aldh4a1 Delta-1-pyrroline-5-carboxylate dehydrogenase, mitochondrial in Danio rerio

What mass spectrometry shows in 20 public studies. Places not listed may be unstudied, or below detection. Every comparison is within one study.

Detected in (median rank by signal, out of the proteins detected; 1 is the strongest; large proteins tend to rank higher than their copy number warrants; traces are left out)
• retina  #64 of 1300 (1 study)
• ventricle  #160 of 5000 (1 study)
• liver  #140 of 3000 (2 studies, 100 to 170)
• atrium  #190 of 5300 (1 study)
• brain  #97 of 800 (1 study)
• sperm  #260 of 4700 (1 study)
• larva  #260 of 3500 (2 studies, 100 to 410)
• testis  #170 of 1100 (1 study)
• eye  #330 of 2700 (1 study)
• heart  #240 of 1200 (1 study)
• heart atrium  #210 of 830 (1 study)
• larval trunk  #770 of 5700 (1 study)
• PAC2 cells  #930 of 6400 (1 study)
• heart ventricle  #290 of 440 (1 study)
• medulla oblongata  #370 of 580 (1 study)
• tectum and habenula  #430 of 720 (1 study)
• telencephalon  #460 of 700 (1 study)
• embryo  #1300 of 5700 (2 studies, 410 to 2200)
• endothelial cells  #920 of 2000 (1 study)
• gastrointestinal tract  #1200 of 1700 (1 study)

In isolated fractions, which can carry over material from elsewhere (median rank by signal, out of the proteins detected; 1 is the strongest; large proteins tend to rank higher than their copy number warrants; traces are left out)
• retina photoreceptors, outer segments  #110 of 1000 (1 study)
• skeletal muscle, mitochondria  #180 of 1100 (1 study)